== LOC100784639 (Guanosine nucleotide diphosphate dissociation inhibitor), Glycine max ==

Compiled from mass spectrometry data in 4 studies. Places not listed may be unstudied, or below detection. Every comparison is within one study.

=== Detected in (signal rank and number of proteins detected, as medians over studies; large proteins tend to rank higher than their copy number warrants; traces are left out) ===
miso (microbial community with Glycine max): rank 200 of 1200 (1 study)
tofu: rank 290 of 1300 (1 study)
leaf: rank 460 of 1900 (1 study)
tempeh (microbial community with Glycine max): rank 660 of 1100 (1 study)
root: rank 1600 of 5500 (1 study)
radicle: rank 1800 of 3100 (1 study)